Homo sapiens RMND1 (Required for meiotic nuclear division protein 1 homolog) (entries 1 to 204 of 408)

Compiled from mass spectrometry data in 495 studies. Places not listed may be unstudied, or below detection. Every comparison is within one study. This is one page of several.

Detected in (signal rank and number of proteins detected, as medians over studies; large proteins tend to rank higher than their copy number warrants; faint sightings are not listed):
iPSC-derived dopaminergic neurons | rank 1300 of 8800 (1 study)
PEO1 cells | rank 1200 of 6300 (1 study)
MCF7 and T47D cells | rank 1600 of 7400 (1 study)
OV231 cells | rank 1900 of 7200 (1 study)
KM12 cells | rank 1900 of 6700 (1 study)
WaGa cells (Homo sapiens with Merkel cell polyomavirus) | rank 1500 of 4200 (1 study)
PeTa cells | rank 1400 of 3700 (1 study)
fibroblasts (Homo sapiens with Human betaherpesvirus 5) | rank 2000 of 6900 (1 study)
trophectoderm-like cells | rank 2200 of 8600 (1 study)
BT-474 cells | rank 2100 of 7700 (2 studies, 2000 to 2200)
MCF7 cells | rank 1900 of 6100 (20 studies, middle half 1400 to 2600)
LS174T cells | rank 1900 of 6000 (1 study)
brain | rank 1800 of 5500 (2 studies, 1200 to 2500)
adipocytes | rank 1500 of 3700 (2 studies, 1200 to 1800)
cultured adipocytes | rank 2000 of 6000 (1 study)
cultured breast cell line | rank 2100 of 6900 (1 study)
NCI-H660 cells | rank 2500 of 9500 (1 study)
occipital artery | rank 1700 of 4200 (1 study)
proximal tubular epithelial cells | rank 2000 of 6400 (1 study)
D283 Med cells | rank 2500 of 9600 (1 study)
kidney tubulointerstitium | rank 2100 of 6800 (1 study)
temporal cortex | rank 1800 of 4800 (2 studies, 1700 to 1900)
iPSC-derived cortical neurons | rank 1800 of 4600 (1 study)
soleus muscle | rank 2000 of 5800 (1 study)
BE(2)-C cells | rank 2300 of 7400 (1 study)
liver spheroids | rank 2000 of 5900 (1 study)
ARPE-19 cells | rank 2100 of 6600 (2 studies, 1400 to 2900)
MKL-1 cells (Homo sapiens with Merkel cell polyomavirus) | rank 1700 of 3900 (1 study)
giant cell tumor of bone cells | rank 2300 of 7000 (1 study)
NCI-H2030 cells | rank 1900 of 5000 (1 study)
temporal artery | rank 1800 of 4200 (1 study)
MEG-01 cells | rank 2300 of 7300 (2 studies, 1800 to 2900)
induced neurons | rank 2400 of 7600 (3 studies, 2100 to 3800)
parietal cortex | rank 1700 of 3700 (1 study)
primary hepatocytes | rank 2000 of 5400 (2 studies, 2000 to 2100)
HepG2 cells | rank 2400 of 7000 (16 studies, middle half 1800 to 3000)
hESC-derived organoids | rank 2400 of 7200 (1 study)
prefrontal cortex | rank 2700 of 8500 (1 study)
THP-1 macrophages | rank 2200 of 5600 (4 studies, 1800 to 3500)
Huh7 cells (Homo sapiens with MERS coronavirus) | rank 2400 of 6900 (1 study)
induced hepatocytes | rank 2300 of 5900 (1 study)
HT-1080 cells | rank 2700 of 8500 (2 studies, 2600 to 2800)
OVCAR-3 cells | rank 2800 of 8700 (2 studies, 2500 to 3100)
NB1 cells | rank 2700 of 8300 (2 studies, 2600 to 2900)
dermal microvascular endothelial cells | rank 2400 of 6500 (1 study)
C3A cells | rank 1800 of 3400 (1 study)
occipital cortex | rank 1900 of 3800 (1 study)
white matter | rank 2600 of 6900 (1 study)
osteosarcoma cells | rank 2600 of 7100 (1 study)
temporal lobe | rank 1900 of 3800 (1 study)
iPSC-derived microglia | rank 2200 of 5000 (2 studies, 2100 to 2400)
cancer-associated fibroblasts | rank 2600 of 6700 (2 studies, 2000 to 3300)
skin tumor | rank 2600 of 6500 (1 study)
breast tumor | rank 2000 of 3900 (4 studies, 1600 to 3600)
kidney cortex | rank 2200 of 4600 (2 studies, 2000 to 2500)
bone marrow mesenchymal stem cells | rank 2700 of 7100 (1 study)
iPSC-derived macrophages | rank 2400 of 5300 (3 studies, 2300 to 2600)
naive pluripotent stem cells | rank 2200 of 4300 (1 study)
RD cells | rank 2900 of 7700 (2 studies, 2600 to 3200)
RH36 cells | rank 2200 of 4300 (1 study)
iPSC-derived neurons | rank 2900 of 7500 (4 studies, 2700 to 5100)
intestinal organoid monolayers (Homo sapiens with microbial community) | rank 2700 of 6300 (1 study)
N/TERT-1 keratinocytes | rank 2800 of 6900 (1 study)
hepatocyte spheroids | rank 1900 of 3100 (2 studies, 1600 to 2100)
pluripotent stem cells | rank 2600 of 5600 (1 study)
kidney tubular epithelial cells | rank 3300 of 9200 (1 study)
MV4-11 cells | rank 3000 of 7400 (3 studies, 2000 to 4600)
osteoblasts | rank 2900 of 7100 (1 study)
HepAD38 cells | rank 2300 of 4400 (1 study)
iPSC-derived cardioids | rank 2400 of 4600 (1 study)
hepatocytes | rank 2300 of 4300 (6 studies, 1600 to 2500)
T47D cells | rank 2700 of 5900 (3 studies, 2500 to 3300)
fibroblasts | rank 2700 of 5700 (4 studies, 520 to 3300)
U2OS cells | rank 3000 of 7000 (10 studies, middle half 2800 to 3500)
substantia nigra | rank 2500 of 5000 (2 studies, 2000 to 3100)
thoracic aorta | rank 3000 of 6800 (1 study)
HFFF2 cells (Homo sapiens with Human betaherpesvirus 5) | rank 3000 of 6800 (1 study)
IMR-90 cells | rank 3100 of 7500 (1 study)
germinal vesicle oocytes | rank 2800 of 6000 (1 study)
bile duct | rank 2500 of 4600 (1 study)
LGG275 astrocytoma cells | rank 2700 of 5300 (1 study)
liver | rank 2600 of 4900 (14 studies, middle half 2000 to 2900)
SaOS-2 cells | rank 2700 of 5400 (2 studies, 1800 to 3700)
colorectal cancer organoids | rank 3000 of 6300 (2 studies, 2300 to 3700)
HEK293 Flp-In cells | rank 3500 of 8400 (1 study)
pancreatic cancer cells | rank 2900 of 5900 (2 studies, 2600 to 3200)
kidney | rank 2500 of 4200 (4 studies, 1600 to 3000)
iPSC-derived cardiomyocytes | rank 3100 of 6500 (3 studies, 2200 to 3600)
RCC4 cells | rank 3000 of 6300 (1 study)
valve interstitial cells | rank 3300 of 7600 (1 study)
HFFF-TERT fibroblasts (Homo sapiens with human cytomegalovirus) | rank 2900 of 5800 (1 study)
MCF7-TR cells | rank 2100 of 3100 (1 study)
cardiac organoids | rank 2700 of 5000 (2 studies, 1700 to 3700)
NCI-H1568 cells | rank 3300 of 7200 (1 study)
frontal cortex | rank 2500 of 4100 (3 studies, 1700 to 4600)
LS180 cells | rank 4000 of 11000 (1 study)
anterior lens capsule | rank 2900 of 5500 (1 study)
HUVEC | rank 3600 of 8500 (3 studies, 3200 to 4500)
SK-OV-3 cells | rank 2700 of 4800 (1 study)
iPSC-derived endothelial cells | rank 3200 of 6700 (1 study)
pancreatic duct-like organoids | rank 2500 of 4200 (1 study)
placenta barrier model | rank 3300 of 7000 (1 study)
prostate cancer cells | rank 3800 of 9600 (1 study)
CD4+ T cells | rank 3500 of 7700 (2 studies, 2600 to 4300)
U-87 MG cells | rank 3500 of 7900 (2 studies, 2800 to 4100)
SH-SY5Y cells | rank 3500 of 8000 (10 studies, middle half 3200 to 4200)
cancer cell lines | rank 3200 of 6600 (1 study)
kidney tubules | rank 2800 of 5000 (1 study)
limbal epithelial stem cells | rank 2500 of 4100 (1 study)
SK-BR-3 cells | rank 3000 of 5600 (1 study)
patient-derived tumoroids | rank 3200 of 6600 (1 study)
THP-1 macrophages (Homo sapiens with Vaccinia virus) | rank 3400 of 7200 (1 study)
HCT-15 cells | rank 2900 of 5400 (1 study)
iPSC-derived astrocytes | rank 3300 of 6800 (4 studies, 1700 to 4700)
MOLT-4 cells | rank 3100 of 6100 (1 study)
cerebral cortex | rank 3000 of 5600 (3 studies, 2900 to 3100)
HFFF2 cells | rank 3300 of 6700 (1 study)
GP2d cells | rank 3200 of 6200 (1 study)
BT-549 cells | rank 3500 of 7200 (2 studies, 3200 to 3800)
LNCaP AI cells | rank 3400 of 6700 (1 study)
mammary xenograft tumor (Homo sapiens with Mus musculus) | rank 3700 of 8100 (1 study)
LNCaP cells | rank 3300 of 6600 (3 studies, 2300 to 3500)
T-REx-293 cells | rank 3900 of 8900 (1 study)
iPSC-derived neuronal cells | rank 3600 of 7600 (1 study)
Flp-In T-REx 293 cells | rank 3800 of 8300 (1 study)
H1299 cells | rank 3600 of 7500 (2 studies, 3500 to 3700)
premotor cortex | rank 2500 of 3700 (1 study)
jejunal enterocytes | rank 3300 of 6200 (1 study)
CA1 region of hippocampus | rank 3100 of 5300 (1 study)
SK-MEL-2 cells | rank 3400 of 6600 (1 study)
differentiated neural progenitor cells | rank 3200 of 5900 (1 study)
neural stem cells | rank 3800 of 8400 (2 studies, 3100 to 4600)
SW620 cells | rank 3500 of 6800 (3 studies, 3300 to 3500)
A673 cells | rank 3300 of 6300 (1 study)
endometrium | rank 2600 of 4000 (1 study)
urothelial tumoroids | rank 2600 of 3800 (1 study)
OCI-AML3 cells | rank 2800 of 4300 (3 studies, 2600 to 3800)
cerebral organoids | rank 3600 of 7200 (4 studies, 1200 to 4500)
Huh7 cells (Homo sapiens with SARS coronavirus) | rank 3400 of 6500 (1 study)
GSC456 glioblastoma stem cells | rank 3600 of 7000 (1 study)
kidney organoids | rank 2800 of 4200 (1 study)
cervical squamous cell carcinoma cells | rank 3400 of 6300 (1 study)
brainstem | rank 2700 of 4000 (1 study)
HMy2.C1R cells | rank 3700 of 7700 (1 study)
HEK293T cells | rank 3600 of 7200 (16 studies, middle half 3100 to 3900)
K562 cells | rank 3600 of 7300 (11 studies, middle half 3300 to 4300)
tumor pericytes | rank 3200 of 5600 (1 study)
dentate gyrus | rank 3000 of 4900 (1 study)
adrenal gland | rank 3600 of 6900 (2 studies, 3300 to 3800)
liver metastasis | rank 3600 of 7000 (1 study)
DLD-1 cells | rank 4100 of 8900 (3 studies, 3200 to 5300)
hippocampus | rank 3100 of 5000 (2 studies, 2800 to 3300)
A375 cells | rank 3900 of 8000 (4 studies, 2700 to 5100)
KM12C cells | rank 3600 of 6800 (1 study)
KM12L4a cells | rank 3200 of 5600 (1 study)
HFFF-TERT fibroblasts (Homo sapiens with Human betaherpesvirus 5) | rank 3600 of 7000 (2 studies, 3100 to 4100)
MIA PaCa-2 cells | rank 3600 of 6800 (5 studies, 2200 to 4900)
RKO cells | rank 3500 of 6600 (4 studies, 3200 to 4800)
SK-N-BE(2) cells | rank 3200 of 5600 (1 study)
SU.86.86 cells | rank 3900 of 7900 (1 study)
gastric cancer cell lines | rank 3800 of 7500 (1 study)
microglia | rank 3700 of 7200 (1 study)
left ventricle | rank 3300 of 5600 (4 studies, 2600 to 4000)
cardiac endothelial cells | rank 4000 of 8400 (1 study)
EOL-1 cells | rank 3400 of 5900 (1 study)
midbrain organoids | rank 3500 of 6300 (1 study)
SK-N-BE(2) cells (Homo sapiens with Human alphaherpesvirus 3) | rank 3300 of 5600 (1 study)
HL-60 cells | rank 3400 of 5700 (3 studies, 3200 to 3600)
iPSC-derived midbrain dopaminergic neurons | rank 3700 of 6800 (2 studies, 3300 to 4000)
cultured cancer cells | rank 4100 of 8300 (1 study)
left atrium | rank 3200 of 5300 (1 study)
astrocytes | rank 3100 of 4800 (2 studies, 2500 to 3700)
colorectal tumor | rank 4000 of 8000 (2 studies, 2600 to 5500)
medulloblastoma tumor | rank 4100 of 8300 (1 study)
MUTZ-3 cells | rank 2900 of 4200 (1 study)
H441 cells | rank 4000 of 7700 (2 studies, 3600 to 4400)
NALM-6 cells | rank 4100 of 8100 (1 study)
Caco-2 cells | rank 3600 of 6300 (2 studies, 3200 to 4000)
Caco-2 cells (Homo sapiens with Severe acute respiratory syndrome coronavirus 2) | rank 3900 of 7400 (1 study)
Huh7 cells (Homo sapiens with Severe acute respiratory syndrome coronavirus 2) | rank 4000 of 7600 (1 study)
Huh7 cells | rank 3900 of 7400 (9 studies, middle half 2400 to 4900)
A431 cells | rank 3600 of 6200 (2 studies, 2500 to 4700)
TEX cells | rank 3800 of 6800 (1 study)
blood outgrowth endothelial cells | rank 4200 of 8300 (1 study)
HEL cells | rank 3400 of 5500 (1 study)
A549 cells | rank 4100 of 8000 (8 studies, middle half 2900 to 4400)
myocardium | rank 3600 of 6000 (1 study)
MelJuSo cells | rank 3800 of 6700 (1 study)
aortic endothelial cells | rank 4300 of 8600 (1 study)
AsPC-1 cells | rank 3800 of 6700 (1 study)
HEK293 cells | rank 3900 of 7100 (22 studies, middle half 3200 to 4500)
lung microvascular endothelial cells | rank 3200 of 4600 (1 study)
THP-1 cells | rank 3600 of 5900 (5 studies, 2600 to 3600)
T cells | rank 3400 of 5400 (1 study)
medulloblastoma | rank 4100 of 7700 (2 studies, 4000 to 4100)
HCT116 cells | rank 3800 of 6700 (13 studies, middle half 3100 to 4200)
OCI-Ly1 cells | rank 4200 of 7900 (1 study)
gingival fibroblasts (Homo sapiens with Human alphaherpesvirus 1) | rank 3400 of 5200 (1 study)
KM12SM cells | rank 3800 of 6700 (1 study)
stem cell-derived cerebral organoids | rank 3500 of 5600 (1 study)
iPSC-derived neural cells | rank 4300 of 8300 (1 study)
293T cells | rank 4100 of 7600 (1 study)
embryonic stem cells | rank 4300 of 8100 (4 studies, 3600 to 5000)
MM6 cells | rank 3600 of 5900 (1 study)